**Mus musculus Nucleolar protein 56 (Nop56) (entries 1 to 246 of 492)**

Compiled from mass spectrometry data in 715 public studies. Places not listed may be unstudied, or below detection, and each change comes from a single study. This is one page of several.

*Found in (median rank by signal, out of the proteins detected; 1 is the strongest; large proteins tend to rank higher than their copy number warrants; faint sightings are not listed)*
* naive CD8+ T cells — #110 of 4700 (2 studies, 68 to 160)
* spleen B cells — #130 of 5900 (2 studies, 120 to 140)
* B cells — #140 of 6000 (3 studies, 75 to 560)
* naive CD4+ T cells — #110 of 3500 (4 studies, 78 to 190)
* activated B cells — #170 of 7800 (2 studies, 160 to 180)
* T cells — #150 of 5100 (4 studies, 40 to 440)
* MH22a cells — #190 of 6300 (1 study)
* marginal zone B cells — #180 of 4900 (1 study)
* splenic marginal zone B cells — #180 of 4900 (1 study)
* preCFU-E bone marrow progenitors — #180 of 4400 (1 study)
* Th17 cells — #190 of 4600 (2 studies, 180 to 200)
* gastruloids — #200 of 5000 (1 study)
* B16-F10 cells — #250 of 7400 (1 study)
* fibroblasts — #230 of 6400 (2 studies, 200 to 270)
* preMegE bone marrow progenitors — #190 of 4200 (1 study)
* Y1 cells — #180 of 3400 (1 study)
* lymph node T cells — #260 of 7000 (1 study)
* activated CD4+ T cells — #220 of 4600 (2 studies, 200 to 230)
* NSC-34 cells — #250 of 6300 (1 study)
* blood progenitor cells — #290 of 8300 (1 study)
* cytotoxic T cells — #260 of 6600 (5 studies, 190 to 320)
* LLC cells — #250 of 5500 (1 study)
* T-cell blasts — #220 of 4100 (1 study)
* LM3 cells — #260 of 5800 (1 study)
* CD4+ T cells — #270 of 6100 (9 studies, middle half 220 to 430)
* Th2 cells — #290 of 7200 (2 studies, 270 to 310)
* colon epithelium (Mus musculus with Citrobacter rodentium) — #270 of 6300 (1 study)
* immortalized macrophages — #250 of 4900 (1 study)
* N9 microglia — #280 of 6300 (1 study)
* spermatogonia — #270 of 5900 (2 studies, 180 to 370)
* bone marrow pro/pre-B cells — #230 of 4200 (1 study)
* CD8+ T cells — #290 of 6500 (15 studies, middle half 220 to 550)
* splenic CD4+ T cells — #150 of 1700 (1 study)
* hepatoma cells — #340 of 8600 (1 study)
* peritoneal exudate cells — #260 of 4700 (1 study)
* head — #290 of 5800 (1 study)
* embryonic stem cells — #280 of 4900 (26 studies, middle half 240 to 400)
* ML-1 cells — #340 of 7000 (1 study)
* fetal liver HSPCs — #250 of 3800 (1 study)
* induced regulatory T cells — #260 of 3800 (1 study)
* anterior presomitic mesoderm — #370 of 7500 (1 study)
* pluripotent stem cells — #360 of 7000 (1 study)
* dentate gyrus granule cell layer — #270 of 3700 (1 study)
* cancer-associated fibroblasts — #330 of 5500 (1 study)
* lineage-negative bone marrow cells — #280 of 4000 (1 study)
* Hoxb8-FL cells — #230 of 2600 (1 study)
* hematopoietic stem cells — #180 of 1500 (3 studies, 110 to 240)
* Ba/F3 cells — #320 of 4900 (3 studies, 270 to 440)
* muscle satellite cells — #240 of 2700 (1 study)
* inhibitory forebrain neurons — #280 of 3800 (1 study)
* AML cells — #360 of 5600 (1 study)
* CT26 cells — #220 of 2100 (1 study)
* dendritic cells — #110 of 560 (1 study)
* posterior presomitic mesoderm — #420 of 7400 (1 study)
* primary myoblasts — #360 of 5000 (2 studies, 220 to 490)
* MutuDC cells — #410 of 6400 (1 study)
* cortical neurons (Mus musculus with West Nile virus) — #360 of 4800 (1 study)
* CGR8 cells — #410 of 6000 (1 study)
* somites — #460 of 7500 (1 study)
* Pfa1 cells — #340 of 4100 (1 study)
* thymus — #480 of 7900 (2 studies, 360 to 600)
* EpH4 cells — #230 of 1800 (1 study)
* embryo head — #470 of 7400 (1 study)
* spermatocytes — #470 of 7000 (1 study)
* Neuro-2a cells — #410 of 5200 (4 studies, 250 to 510)
* lung adenocarcinoma cells — #420 of 5500 (1 study)
* B16 cells — #430 of 5600 (1 study)
* MEF cells — #410 of 5100 (1 study)
* forebrain excitatory neurons — #400 of 4700 (1 study)
* lung tumor-derived cells — #250 of 1800 (1 study)
* hematopoietic progenitor cells — #490 of 6600 (1 study)
* muscle stem cells — #460 of 5900 (2 studies, 450 to 480)
* natural killer cells — #410 of 4600 (2 studies, 360 to 460)
* pancreatic cancer organoids — #440 of 5100 (1 study)
* NIH-3T3 cells — #420 of 4600 (8 studies, middle half 340 to 470)
* CLU177 cells — #400 of 4100 (1 study)
* glomerular endothelial cells — #400 of 4000 (1 study)
* lung tumor — #450 of 5000 (2 studies, 390 to 510)
* PMJ2-R cells — #120 of 370 (1 study)
* Pfa1 embryonic fibroblasts — #280 of 1900 (1 study)
* retinal progenitor cells — #450 of 4700 (1 study)
* preosteoclasts — #480 of 5600 (1 study)
* IMG microglial cells — #580 of 7700 (2 studies, 570 to 590)
* colon (Mus musculus with Citrobacter rodentium) — #460 of 4700 (1 study)
* E0771 cells — #520 of 6000 (1 study)
* blastocyst — #430 of 4200 (5 studies, 310 to 560)
* peritoneal mast cells — #480 of 4700 (1 study)
* cerebral microvessels — #340 of 2300 (1 study)
* KP-1 cells — #430 of 3600 (1 study)
* lymph node fibroblastic reticular cells — #380 of 2800 (1 study)
* J774A.1 cells — #410 of 3200 (2 studies, 280 to 530)
* cortical GFP-negative cells — #460 of 3900 (2 studies, 390 to 530)
* spinal cord macrophages — #670 of 8400 (1 study)
* kidney medullary cells — #480 of 4200 (1 study)
* small cell lung cancer cells — #560 of 5700 (1 study)
* osteoclasts — #430 of 3400 (1 study)
* intestinal organoids — #500 of 4600 (3 studies, 240 to 660)
* AML12 cells — #490 of 4100 (3 studies, 240 to 620)
* BMA3.1A7 cells — #570 of 5500 (1 study)
* hippocampal CA pyramidal cell layer — #470 of 3800 (1 study)
* neural retina — #610 of 6200 (2 studies, 520 to 700)
* pulmonary artery smooth muscle cells — #360 of 2200 (1 study)
* colon epithelial cells — #550 of 4700 (5 studies, 290 to 1100)
* mIMCD-3 cells — #570 of 5100 (2 studies, 200 to 950)
* Hoxb8 progenitor cells — #560 of 4800 (1 study)
* embryonic fibroblasts — #570 of 4800 (26 studies, middle half 460 to 720)
* bone marrow inflammatory monocytes — #670 of 6700 (1 study)
* alveolar type 2 cells — #510 of 3700 (1 study)
* leukemia stem cells — #640 of 6100 (2 studies, 370 to 920)
* bone marrow monocytes — #540 of 4100 (1 study)
* spleen — #690 of 6600 (11 studies, middle half 340 to 860)
* reprogrammed hepatocytes — #540 of 3800 (1 study)
* intestinal epithelial cells — #750 of 7300 (1 study)
* splenic red pulp macrophages — #710 of 6400 (1 study)
* BV-2 cells — #700 of 6000 (5 studies, 230 to 1600)
* gastric epithelial cells — #600 of 4400 (1 study)
* spinal cord stem cell cultures — #630 of 4900 (1 study)
* RAW264.7 cells — #560 of 3800 (6 studies, 290 to 1800)
* mesangial cells — #540 of 3500 (1 study)
* kidney glomerulus — #870 of 8800 (1 study)
* TtT/GF cells — #420 of 2000 (1 study)
* immortalized bone marrow-derived macrophages — #630 of 4400 (5 studies, 340 to 940)
* glomeruli — #940 of 9700 (1 study)
* KPK cells — #580 of 3700 (1 study)
* γδT17 cells — #770 of 6100 (1 study)
* intestinal crypts — #610 of 3800 (2 studies, 320 to 900)
* cortical neurons — #700 of 4900 (9 studies, middle half 540 to 1400)
* neocortex — #730 of 5100 (1 study)
* tenocytes — #810 of 6200 (1 study)
* podocytes — #760 of 5500 (2 studies, 460 to 1100)
* alveolar macrophages — #660 of 4000 (1 study)
* cortical thymic epithelial cells — #560 of 2900 (1 study)
* bEnd.3 cells — #780 of 5300 (2 studies, 420 to 1100)
* mammary tumor cells — #560 of 2800 (2 studies, 500 to 630)
* ileum — #840 of 6100 (1 study)
* LSK hematopoietic stem and progenitor cells — #420 of 1500 (1 study)
* paw skin — #910 of 6900 (2 studies, 900 to 920)
* pre-B cells — #600 of 3000 (2 studies, 330 to 870)
* dorsal root ganglion macrophages — #470 of 1900 (1 study)
* cardiac outflow tract — #870 of 6200 (1 study)
* peritoneal macrophages — #920 of 6800 (1 study)
* NCU10K cells — #670 of 3600 (1 study)
* J774A.1 cells (Mus musculus with Mycobacterium smegmatis) — #230 of 430 (1 study)
* distal colon — #870 of 6000 (1 study)
* blood basophils — #690 of 3700 (1 study)
* pericytes — #820 of 5000 (1 study)
* C2C12 cells — #990 of 7200 (1 study)
* forebrain — #1000 of 7600 (1 study)
* pancreas — #1000 of 7400 (2 studies, 850 to 1200)
* liver sinusoidal endothelial cells — #950 of 6500 (1 study)
* cortical astrocytes — #980 of 6500 (1 study)
* bone marrow neutrophils — #740 of 3700 (4 studies, 450 to 1500)
* proximal colon — #950 of 5900 (1 study)
* cultured microglia — #1000 of 7000 (1 study)
* forepaw — #740 of 3500 (1 study)
* iKras PDAC cells — #900 of 5100 (1 study)
* hepatocytes — #790 of 3900 (5 studies, 460 to 1100)
* skin fibroblasts — #930 of 5400 (1 study)
* primary neurons — #1200 of 9200 (1 study)
* macrophages — #960 of 5500 (2 studies, 800 to 1100)
* jejunum — #960 of 5400 (3 studies, 920 to 3700)
* intestinal crypt (Paneth cell-enriched) — #410 of 1000 (1 study)
* pancreatic cancer cells — #1100 of 7100 (1 study)
* lung neutrophils — #850 of 4000 (2 studies, 790 to 910)
* pancreatic epithelial cells — #980 of 5400 (1 study)
* activated splenocytes — #960 of 5000 (1 study)
* Paneth cells — #910 of 4600 (1 study)
* Paneth cells (Mus musculus with Salmonella enterica) — #920 of 4600 (1 study)
* hepatocellular carcinoma tumor — #460 of 1100 (1 study)
* colon crypt stem cells — #560 of 1600 (1 study)
* neuroblastoma tumor — #1300 of 8200 (2 studies, 410 to 2100)
* cardiac endothelial cells — #650 of 2100 (1 study)
* bone marrow-derived macrophages — #930 of 4300 (12 studies, middle half 750 to 1200)
* Hepa 1-6 cells — #1100 of 6100 (2 studies, 570 to 1700)
* ear dermis — #640 of 2000 (1 study)
* cortical cultures (Mus musculus with Human alphaherpesvirus 1) — #920 of 4100 (1 study)
* diaphragm — #1100 of 6100 (1 study)
* small intestine epithelium — #940 of 4200 (2 studies, 900 to 980)
* cortical cultures — #750 of 2700 (2 studies, 330 to 1200)
* neural progenitor cells — #700 of 2400 (3 studies, 300 to 890)
* neural stem cells — #880 of 3600 (4 studies, 700 to 1400)
* ovary — #1200 of 6900 (2 studies, 570 to 1900)
* bone marrow stromal cells — #420 of 800 (1 study)
* colon absorptive progenitor cells — #610 of 1600 (1 study)
* back skin — #900 of 3600 (1 study)
* cecal submucosal edema — #690 of 2100 (1 study)
* pancreatic islets — #1200 of 5700 (6 studies, 760 to 1500)
* colon enterocytes — #610 of 1500 (1 study)
* RAW264.7 cells (Mus musculus with Streptococcus suis) — #840 of 2800 (1 study)
* bone marrow — #1100 of 4400 (4 studies, 460 to 2200)
* MIN6 cells — #1200 of 5600 (2 studies, 700 to 1700)
* microglia — #1200 of 6000 (9 studies, middle half 440 to 1600)
* C2C12 myotubes — #1000 of 3800 (3 studies, 1000 to 1500)
* lung fibroblasts — #1400 of 7100 (1 study)
* kidney abscess (Mus musculus with Staphylococcus aureus) — #760 of 2100 (1 study)
* RIL-175 cells — #730 of 1900 (1 study)
* back skin dermis — #730 of 1900 (1 study)
* 8-cell embryo — #1000 of 3900 (2 studies, 930 to 1200)
* skin — #870 of 2700 (3 studies, 710 to 1100)
* retina — #930 of 3100 (15 studies, middle half 690 to 1100)
* 3T3-L1 adipocytes — #920 of 3000 (1 study)
* liver-recruited macrophages — #1200 of 4600 (1 study)
* rod photoreceptors — #560 of 1100 (1 study)
* liver endothelial cells — #1100 of 4100 (1 study)
* synovial fluid cells — #990 of 3100 (1 study)
* astrocytes — #1500 of 6800 (2 studies, 1200 to 1700)
* liver — #1200 of 4800 (82 studies, middle half 970 to 1600)
* tail tendon — #880 of 2300 (1 study)
* embryo — #1300 of 5400 (2 studies, 240 to 2400)
* Hoxb8-derived macrophages — #1300 of 5100 (2 studies, 1300 to 1400)
* stomach — #1600 of 7700 (3 studies, 1300 to 1700)
* activated T cells — #890 of 2300 (1 study)
* mini-oocytes — #1400 of 6000 (1 study)
* cortical projection neurons — #710 of 1400 (1 study)
* cecum — #1200 of 4200 (1 study)
* mast cells — #1500 of 6600 (1 study)
* intestine — #1700 of 7600 (3 studies, 970 to 2900)
* large intestine — #1600 of 7300 (1 study)
* spleen T cells — #1100 of 3300 (1 study)
* thoracic aorta — #1700 of 7900 (1 study)
* abscess interface (Mus musculus with Staphylococcus aureus) — #910 of 2200 (1 study)
* glomerulus — #1300 of 4200 (5 studies, 860 to 2500)
* colon secretory progenitor cells — #660 of 1100 (1 study)
* sublingual gland — #1200 of 3900 (1 study)
* lens — #1100 of 3100 (2 studies, 760 to 1400)
* testis — #1500 of 5500 (8 studies, middle half 1000 to 1700)
* mixed forebrain culture — #1200 of 3300 (1 study)
* prostate — #1100 of 3100 (2 studies, 950 to 1300)
* colon — #1200 of 3700 (10 studies, middle half 1100 to 1400)
* spinal cord neural stem cells — #1500 of 5400 (1 study)
* thalamus — #1900 of 8800 (1 study)
* round spermatids — #1600 of 6100 (2 studies, 950 to 2400)
* submandibular gland — #1300 of 3900 (1 study)
* hippocampal neurons — #1800 of 7300 (2 studies, 1600 to 2100)
* Hoxb8-derived neutrophils — #1400 of 3900 (1 study)
* monocytic MDSCs — #940 of 1900 (1 study)
* calvaria — #1500 of 4600 (1 study)
* morula — #880 of 1600 (3 studies, 570 to 920)
* lung — #1700 of 5700 (18 studies, middle half 1200 to 1900)
* embryonic cerebral cortex — #1700 of 6200 (2 studies, 1300 to 2100)
* dorsal root ganglion — #2000 of 7900 (3 studies, 1900 to 2100)
* bone marrow-derived dendritic cells — #1200 of 2900 (2 studies, 1000 to 1300)
* cerebellum — #1500 of 4500 (10 studies, middle half 1200 to 2000)
* pelvis — #1800 of 6100 (1 study)
* calvarial osteoblasts — #1600 of 4800 (1 study)
* kidney — #1700 of 5800 (20 studies, middle half 1400 to 2100)